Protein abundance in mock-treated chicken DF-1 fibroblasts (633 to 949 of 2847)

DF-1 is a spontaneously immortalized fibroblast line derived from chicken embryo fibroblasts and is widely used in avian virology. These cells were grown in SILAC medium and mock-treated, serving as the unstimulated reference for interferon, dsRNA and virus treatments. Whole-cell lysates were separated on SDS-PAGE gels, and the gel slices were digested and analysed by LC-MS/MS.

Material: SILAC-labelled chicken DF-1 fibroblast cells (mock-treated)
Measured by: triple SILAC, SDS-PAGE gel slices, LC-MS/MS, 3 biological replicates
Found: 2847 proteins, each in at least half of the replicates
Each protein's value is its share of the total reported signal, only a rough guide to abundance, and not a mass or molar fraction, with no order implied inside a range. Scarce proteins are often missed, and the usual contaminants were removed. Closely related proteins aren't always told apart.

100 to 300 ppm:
ADH1 Alcohol dehydrogenase 1
AK1 Adenylate kinase isoenzyme 1
ANP32E Acidic leucine-rich nuclear phosphoprotein 32 family member E
ARL6IP5 PRA1 family protein 3
ATP1B3 Sodium/potassium-transporting ATPase subunit beta-3
ATP2A2 Sarcoplasmic/endoplasmic reticulum calcium ATPase 2
CAV1 Caveolin-1
CYC Cytochrome c
DDB1 DNA damage-binding protein 1
EIF4A3 Eukaryotic initiation factor 4A-III
EMC1 ER membrane protein complex subunit 1
GART Trifunctional purine biosynthetic protein adenosine-3
HMGB3 High mobility group protein B3
HMOX1 Heme oxygenase 1
HNRNPDL Heterogeneous nuclear ribonucleoprotein D-like
LMF2 Lipase maturation factor 2
LMNB1 Lamin-B1
LRP1 Low-density lipoprotein receptor-related protein 1
LRRC59 Leucine-rich repeat-containing protein 59
MARCKS Myristoylated alanine-rich C-kinase substrate
MBNL1 Muscleblind-like protein 1
MIF Macrophage migration inhibitory factor
NP_001001531.1 RNA-binding protein FUS
NP_001006180.1 ubiquitin-conjugating enzyme E2 L3
NP_001007887.1 AP-1 complex subunit mu-1
NP_001007957.1 transmembrane emp24 domain-containing protein 5 precursor
NP_001012612.2 Golgi reassembly-stacking protein 2
NP_001012625.1 sorting nexin-2
NP_001012828.2 ubiquitin-conjugating enzyme E2 N
NP_001012849.2 double-stranded RNA-binding protein Staufen homolog 1 isoform 1
NP_001012878.2 proteasome subunit alpha type-2
NP_001012893.1 saccharopine dehydrogenase-like oxidoreductase
NP_001025742.2 SUMO-activating enzyme subunit 2
NP_001025884.2 protein NipSnap homolog 2
NP_001025898.2 dihydrolipoyl dehydrogenase, mitochondrial
NP_001025966.2 carbonyl reductase
NP_001026321.2 rap1 GTPase-GDP dissociation stimulator 1
NP_001026539.1 serine and arginine rich splicing factor 7 like
NP_001026705.3 electron transfer flavoprotein-ubiquinone oxidoreductase, mitochondrial
NP_001026732.1 actin-related protein 2/3 complex subunit 5
NP_001026759.1 6-phosphogluconolactonase
NP_001026767.2 COP9 signalosome complex subunit 2
NP_001027533.1 developmentally-regulated GTP-binding protein 1
NP_001033782.2 phosphoglucomutase-1
NP_001034366.2 signal recognition particle receptor subunit alpha
NP_001034400.1 COP9 signalosome complex subunit 5
NP_001073190.2 dynamin-1-like protein
NP_001182483.1 serine/arginine-rich splicing factor 3
NP_001186337.1 thioredoxin-related transmembrane protein 4 precursor
NP_001186488.1 N-acetylglucosamine-6-sulfatase precursor
NP_001186786.1 cyclin-dependent kinase 2
NP_001244226.1 small ribosomal subunit protein eS10
NP_001264040.1 lactadherin isoform 2 precursor
NP_001264341.1 regulator of microtubule dynamics protein 1
NP_001264415.1 actin-related protein 2/3 complex subunit 3
NP_001264684.1 large ribosomal subunit protein eL31
NP_001265013.1 pyridoxal kinase isoform 1
NP_001268429.1 large ribosomal subunit protein eL34
NP_001280244.1 mannose-1-phosphate guanylyltransferase catalytic subunit beta
NP_001383302.1 phosphatidylinositol transfer protein beta isoform isoform 2
NP_001383569.1 NADH-ubiquinone oxidoreductase 75 kDa subunit, mitochondrial
NP_001384068.1 V-type proton ATPase subunit E 1
NP_989712.2 thy-1 membrane glycoprotein precursor
NP_989723.2 glycogen phosphorylase, liver form
NP_989986.2 splicing factor U2AF 35 kDa subunit
NP_990164.2 ELAV-like protein 1
NP_990393.2 alpha-2-macroglobulin receptor-associated protein precursor
NP_996869.2 RNA-binding protein 12
P4HA2 Prolyl 4-hydroxylase subunit alpha-2
PAFAH1B1 Lissencephaly-1 homolog
PDS5B Sister chromatid cohesion protein PDS5 homolog B
PRPSAP2 Phosphoribosyl pyrophosphate synthase-associated protein 2
PSPC1 Paraspeckle component 1
RAB10 Ras-related protein Rab-10
RAP1B Ras-related protein Rap-1b
RHOC Rho-related GTP-binding protein RhoC
RPL35 Large ribosomal subunit protein uL29
S100A10 Protein S100-A10
SDHA Succinate dehydrogenase [ubiquinone] flavoprotein subunit, mitochondrial
SEC22B Vesicle-trafficking protein SEC22b
SOD1 Superoxide dismutase [Cu-Zn]
SRSF2 Serine/arginine-rich splicing factor 2
ST13 Hsc70-interacting protein
SWAP70 Switch-associated protein 70
TPM1 Tropomyosin alpha-1 chain
TSN Translin
UGDH UDP-glucose 6-dehydrogenase
XPO7 Exportin-7
XP_001232614.1 ATP synthase subunit d, mitochondrial
XP_001236427.2 hepatoma-derived growth factor
XP_003642446.1 eukaryotic translation initiation factor 4H isoform X1
XP_003643140.1 hydroxysteroid dehydrogenase-like protein 2
XP_004935674.2 monofunctional C1-tetrahydrofolate synthase, mitochondrial isoform X1
XP_004940204.1 kinesin light chain 4 isoform X2
XP_004941250.2 UDP-glucuronosyltransferase 2C1 isoform X1
XP_004943764.3 chondroitin sulfate proteoglycan 4
XP_015127972.2 alpha-soluble NSF attachment protein
XP_015128065.2 inositol polyphosphate 1-phosphatase isoform X2
XP_015128148.2 ribosomal protein S6 kinase alpha-3 isoform X2
XP_015128548.2 NEDD8-conjugating enzyme Ubc12
XP_015131747.2 protein transport protein Sec31A isoform X1
XP_015136509.1 ATP-binding cassette sub-family F member 2 isoform X1
XP_015137638.1 extended synaptotagmin-2 isoform X4
XP_015138437.3 protein LYRIC isoform X3
XP_015139115.1 delta(14)-sterol reductase LBR isoform X3
XP_015142603.2 EH domain-containing protein 4 isoform X1
XP_015144176.3 mitotic checkpoint protein BUB3 isoform X1
XP_015149769.1 aminoacyl tRNA synthase complex-interacting multifunctional protein 2 isoform X1
XP_015152608.2 ATPase family AAA domain-containing protein 3A isoform X1
XP_015152697.1 F-box only protein 6 isoform X1
XP_015152968.1 2-oxoglutarate dehydrogenase, mitochondrial isoform X3
XP_015153590.1 dolichyl-diphosphooligosaccharide--protein glycosyltransferase subunit STT3A isoform X1
XP_015154207.2 importin-9
XP_015155007.1 proteasome subunit beta type-3
XP_015155439.3 microtubule-associated protein 1S
XP_015155795.1 40S ribosomal protein S26
XP_015155803.1 tubulin alpha-1B chain
XP_015156941.3 oxysterol-binding protein 1 isoform X2
XP_025000259.1 EH domain-containing protein 2
XP_025001578.1 methylthioribose-1-phosphate isomerase
XP_025001583.1 eukaryotic translation initiation factor 3 subunit G
XP_025002276.2 procollagen galactosyltransferase 1 isoform X1
XP_025002953.1 ras suppressor protein 1 isoform X3
XP_025003927.1 CYFIP-related Rac1 interactor B isoform X3
XP_025005180.3 rho-associated protein kinase 2 isoform X4
XP_040505230.1 long-chain fatty acid transport protein 4
XP_040510802.1 extended synaptotagmin-1 isoform X1
XP_040511595.1 NAD-dependent malic enzyme, mitochondrial isoform X1
XP_040511909.1 thioredoxin-like protein 1 isoform X2
XP_040512890.1 metastasis-associated protein MTA2
XP_040513021.1 26S proteasome regulatory subunit 6B isoform X2
XP_040562552.1 LIM domain only protein 7 isoform X8
XP_040562979.1 nuclear pore complex protein Nup93 isoform X1
XP_040563030.1 cytochrome c oxidase subunit 4 isoform 1, mitochondrial isoform X1
XP_046754369.1 D-beta-hydroxybutyrate dehydrogenase, mitochondrial isoform X1
XP_046755353.1 anamorsin isoform X1
XP_046757759.1 serine/threonine-protein phosphatase 2A activator isoform X1
XP_046758029.1 60S ribosomal protein L38 isoform X1
XP_046760678.1 tropomyosin alpha-4 chain isoform X4
XP_046761033.1 SUMO-activating enzyme subunit 1 isoform X1
XP_046761056.1 RNA-binding protein 4B isoform X1
XP_046761472.1 transportin-1 isoform X2
XP_046781860.1 calcium-binding mitochondrial carrier protein Aralar2 isoform X5
XP_046794331.1 UTP--glucose-1-phosphate uridylyltransferase isoform X1
XP_046794542.1 rho GDP-dissociation inhibitor 2 isoform X1
XP_046794875.1 ras-related protein Rab-23 isoform X1
XP_046795719.1 glutathione S-transferase isoform X2
XP_046795900.1 caldesmon isoform X11
XP_046796196.1 C-terminal-binding protein 1 isoform X5
XP_046796252.1 dynactin subunit 1 isoform X8
XP_046796810.1 serine/threonine-protein phosphatase 2B catalytic subunit alpha isoform isoform X9
XP_046797628.1 NADH dehydrogenase [ubiquinone] iron-sulfur protein 3, mitochondrial isoform X2
XP_046800294.1 serine/threonine-protein kinase Nek7 isoform X1
XP_414548.2 FAS-associated factor 2
XP_414981.2 coatomer subunit gamma-2 isoform X2
XP_416459.2 beta-parvin isoform X1
XP_416493.5 cystatin-A
XP_416605.3 mitochondrial import receptor subunit TOM70
XP_417846.2 porphobilinogen deaminase isoform X2
XP_417933.4 dihydrolipoyllysine-residue acetyltransferase component of pyruvate dehydrogenase complex, mitochondrial
XP_418430.2 protein NDRG1 isoform X2
XP_418515.3 FAST kinase domain-containing protein 4
XP_418775.3 60S ribosomal protein L14
XP_418878.3 cullin-1 isoform X1
XP_419245.5 aminopeptidase B isoform X1
XP_420593.1 lysosome membrane protein 2
XP_421193.1 retinol dehydrogenase 12
XP_421292.1 activator of 90 kDa heat shock protein ATPase homolog 1
XP_421368.1 tryptophan--tRNA ligase, cytoplasmic
XP_421577.2 vacuolar protein sorting-associated protein 26A
XP_421589.2 GTP-binding protein SAR1a
XP_421730.1 ADP-ribosylation factor-like protein 3 isoform X2
XP_421794.5 SEC23-interacting protein
XP_421903.3 caveolae-associated protein 2
XP_421932.5 NIF3-like protein 1
XP_425648.3 endonuclease domain-containing 1 protein
XP_426572.3 cytochrome P450 20A1
XP_427542.6 proteasome subunit beta type-4 isoform X1
XP_429118.3 ATP synthase subunit alpha, mitochondrial isoform X1

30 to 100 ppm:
ADPRS ADP-ribosylhydrolase ARH3
CDH2 Cadherin-2
COPS3 COP9 signalosome complex subunit 3
CPSF6 Cleavage and polyadenylation specificity factor subunit 6
FTH Ferritin heavy chain
H4-I Histone H4
HPRT1 Hypoxanthine-guanine phosphoribosyltransferase
MCMBP Mini-chromosome maintenance complex-binding protein
NP_001005823.2 U2 small nuclear ribonucleoprotein A
NP_001006204.1 signal recognition particle subunit SRP68
NP_001006271.2 succinate--CoA ligase
NP_001006281.2 NADH dehydrogenase [ubiquinone] 1 alpha subcomplex subunit 9, mitochondrial
NP_001006309.4 heterogeneous nuclear ribonucleoprotein R isoform 1
NP_001006378.2 vacuolar protein sorting-associated protein 4B
NP_001006453.2 acid ceramidase precursor
NP_001006458.1 grpE protein homolog 1, mitochondrial
NP_001006566.1 dihydropteridine reductase
NP_001007491.1 apoptosis-inducing factor 1, mitochondrial
NP_001007976.1 N-acetylneuraminate-9-phosphate synthase
NP_001012827.2 TBC1 domain family member 15
NP_001025739.3 lysophosphatidylcholine acyltransferase 2
NP_001025780.2 clathrin light chain B isoform 2
NP_001025786.2 clathrin interactor 1
NP_001025805.2 developmentally-regulated GTP-binding protein 2
NP_001025969.1 glutamine amidotransferase-like class 1 domain-containing protein 3A, mitochondrial
NP_001025983.1 phosducin-like protein 3
NP_001026087.1 methylosome protein WDR77
NP_001026323.1 alcohol dehydrogenase class-3
NP_001026558.2 isocitrate dehydrogenase
NP_001026753.1 proteasome inhibitor PI31 subunit
NP_001034405.1 beta-glucuronidase precursor
NP_001073222.1 tumor protein D52
NP_001073225.1 sorting nexin-6
NP_001186382.1 thrombospondin-1 precursor
NP_001244301.2 methionine--tRNA ligase, cytoplasmic
NP_001264041.1 large ribosomal subunit protein mL46
NP_001269270.2 glyoxalase domain-containing protein 4
NP_001280139.1 ADP-dependent glucokinase precursor
NP_001280159.2 reticulocalbin-2 isoform 2 precursor
NP_001280240.1 V-type proton ATPase subunit d 1
NP_001305959.1 transmembrane emp24 domain-containing protein 7 precursor
NP_001378926.1 eukaryotic translation initiation factor 3 subunit K
NP_001382921.1 dihydrolipoyllysine-residue succinyltransferase component of 2-oxoglutarate dehydrogenase complex, mitochondrial
NP_001384250.1 RNA transcription, translation and transport factor protein isoform 1
NP_001384565.1 phenylalanine--tRNA ligase alpha subunit
NP_001384779.1 NADH dehydrogenase [ubiquinone] 1 alpha subcomplex subunit 10, mitochondrial isoform 2
NP_989849.3 structural maintenance of chromosomes protein 4
NP_990221.2 stearoyl-CoA desaturase
NP_990274.1 peroxisomal multifunctional enzyme type 2
NT5C2 Cytosolic purine 5'-nucleotidase
P3H1 Prolyl 3-hydroxylase 1
PXN Paxillin
RDX Radixin
RER1 Protein RER1
RPS17 Small ribosomal subunit protein eS17
SPCS3 Signal peptidase complex subunit 3
STAT3 Signal transducer and activator of transcription 3
THYN1 Thymocyte nuclear protein 1
UBE2I SUMO-conjugating enzyme UBC9
UBE2V1 Ubiquitin-conjugating enzyme E2 variant 1
USP7 Ubiquitin carboxyl-terminal hydrolase 7
XP_001232112.3 lon protease homolog, mitochondrial
XP_001232519.1 UDP-N-acetylglucosamine--peptide N-acetylglucosaminyltransferase 110 kDa subunit isoform X2
XP_004934529.3 AP-1 complex subunit beta-1 isoform X6
XP_004937514.1 MICOS complex subunit MIC19 isoform X4
XP_004938236.1 glycogen synthase kinase-3 beta isoform X4
XP_004939781.3 AFG3-like protein 2 isoform X2
XP_004941010.1 SWI/SNF-related matrix-associated actin-dependent regulator of chromatin subfamily A member 5 isoform X1
XP_004944119.1 enhancer of mRNA-decapping protein 4 isoform X2
XP_004944228.1 calpain small subunit 2
XP_004945011.1 sequestosome-1 isoform X4
XP_015128500.4 copper chaperone for superoxide dismutase
XP_015128744.2 transcriptional activator protein Pur-beta
XP_015130643.1 syntaxin-2 isoform X2
XP_015130897.1 protein SGT1 homolog isoform X1
XP_015131904.2 G-rich sequence factor 1
XP_015132222.1 alpha-1,6-mannosyl-glycoprotein 2-beta-N-acetylglucosaminyltransferase
XP_015132406.1 protein phosphatase 1 regulatory subunit 7 isoform X2
XP_015134700.1 splicing factor 3B subunit 3
XP_015134833.1 syntaxin-binding protein 1 isoform X2
XP_015135038.1 dynamin-1 isoform X9
XP_015135170.2 protein Niban 2 isoform X1
XP_015135541.3 NADH dehydrogenase [ubiquinone] iron-sulfur protein 2, mitochondrial isoform X1
XP_015138839.1 spectrin beta chain, non-erythrocytic 1 isoform X4
XP_015139093.1 protein enabled homolog isoform X16
XP_015144977.1 splicing factor 3B subunit 1 isoform X2
XP_015145853.1 calcium-binding mitochondrial carrier protein SCaMC-1
XP_015148613.1 protein SEC13 homolog isoform X1
XP_015151519.2 phosphatidylinositol transfer protein alpha isoform
XP_015153697.1 ATP synthase subunit g, mitochondrial
XP_015155690.3 UV excision repair protein RAD23 homolog A isoform X2
XP_024998121.1 guanine nucleotide-binding protein G(s) subunit alpha isoform X2
XP_025002444.2 E3 SUMO-protein ligase RanBP2 isoform X1
XP_025006208.2 mannosyl-oligosaccharide glucosidase
XP_025008152.1 putative methyltransferase DDB_G0268948
XP_040508521.1 interleukin enhancer-binding factor 2 isoform X1
XP_040510840.1 eukaryotic translation initiation factor 4B isoform X5
XP_040513146.2 G protein pathway suppressor 2 isoform X4
XP_040513173.1 N-alpha-acetyltransferase 10, partial
XP_040516019.1 nuclear pore complex protein Nup98-Nup96 isoform X4
XP_040555030.1 non-POU domain-containing octamer-binding protein isoform X3
XP_040558090.1 protein sel-1 homolog 1 isoform X2
XP_040558784.1 uncharacterized protein LOC770653
XP_040561524.1 GMP synthase [glutamine-hydrolyzing] isoform X1
XP_040563122.1 synaptic vesicle membrane protein VAT-1 homolog-like isoform X1
XP_046754157.1 protein O-glucosyltransferase 3 isoform X2
XP_046754519.1 calcium-binding protein 39
XP_046756942.1 lysosomal alpha-glucosidase isoform X2
XP_046757007.1 dehydrogenase/reductase SDR family member 7B isoform X2
XP_046757469.1 valine--tRNA ligase-like, partial
XP_046757724.1 26S proteasome non-ATPase regulatory subunit 5 isoform X1
XP_046757980.1 COP9 signalosome complex subunit 1 isoform X1
XP_046761670.1 leucyl-cystinyl aminopeptidase isoform X3
XP_046761754.1 alpha-mannosidase 2 isoform X2
XP_046765625.1 nuclear pore complex protein Nup107 isoform X4
XP_046770733.1 nuclear pore complex protein Nup205 isoform X2
XP_046780969.1 protein disulfide-isomerase TMX3 isoform X1
XP_046781401.1 epidermal retinol dehydrogenase 2 isoform X1
XP_046794410.1 histone deacetylase 2 isoform X1
XP_046795538.1 sorting and assembly machinery component 50 homolog isoform X1
XP_046799027.1 transmembrane 9 superfamily member 3 isoform X2
XP_415233.1 crk-like protein
XP_415704.3 nuclear protein localization protein 4 homolog
XP_415742.5 rabankyrin-5 isoform X1
XP_417366.4 mitochondrial import receptor subunit TOM34
XP_418561.7 isopentenyl-diphosphate Delta-isomerase 1
XP_419137.1 gamma-soluble NSF attachment protein isoform X2
XP_419910.4 glutamate--cysteine ligase catalytic subunit isoform X1
XP_420335.2 cullin-4B
XP_421751.3 xaa-Pro aminopeptidase 1
XP_421848.2 PTB domain-containing engulfment adapter protein 1 isoform X8
XP_421963.2 alpha-aspartyl dipeptidase
XP_421968.3 dnaJ homolog subfamily C member 10
XP_422279.2 calcyclin-binding protein
XP_422784.3 actin-like protein 6A
XP_423931.6 galactose mutarotase
XP_424134.1 60S acidic ribosomal protein P2
XP_425692.4 glutathione synthetase